Title: 3-Hydroxy-N6,N6,N6-trimethyllysine

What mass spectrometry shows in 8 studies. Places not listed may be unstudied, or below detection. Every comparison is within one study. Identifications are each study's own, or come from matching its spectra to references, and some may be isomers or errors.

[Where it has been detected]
larva (Danio rerio); 1 study
fibroblasts (Homo sapiens); 1 study
iPSC-derived microglia (Homo sapiens); 1 study
blood serum (Homo sapiens); 1 study
urine (Homo sapiens); 1 study
skeletal muscle (Mus musculus); 1 study
soft tissue sarcoma (Mus musculus); 1 study
liver (Mus musculus); 1 study
small intestine (Mus musculus); 1 study
brain (Mus musculus); 1 study